**Synembryn (Ric8b), Rattus norvegicus**

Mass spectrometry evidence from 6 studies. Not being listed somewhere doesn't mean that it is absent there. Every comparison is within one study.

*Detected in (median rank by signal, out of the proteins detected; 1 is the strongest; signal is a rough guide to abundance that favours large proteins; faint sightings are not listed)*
- medial prefrontal cortex	no. 1800 of 4500 (1 study)
- lateral septum	no. 2000 of 3800 (1 study)
- frontal cortex	no. 3000 of 6700 (1 study)
- hippocampus	no. 3100 of 7100 (2 studies, 1300 to 4900)
- INS-1E cells	no. 4400 of 10000 (1 study)
- neurointermediate lobe of pituitary	no. 4100 of 7800 (1 study)

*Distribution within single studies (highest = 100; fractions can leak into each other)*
- fractions of INS-1E cells: cytoplasm 100, whole 37, nucleus 6, membranes 3

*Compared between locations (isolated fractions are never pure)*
- Rattus norvegicus INS-1E cells | cytoplasm vs total lysate | 1.9-fold higher (n=3)
- Rattus norvegicus INS-1E cells | membrane fraction vs total lysate | 13-fold lower (n=3)
- Rattus norvegicus INS-1E cells | nucleus vs total lysate | 6.3-fold lower (n=3)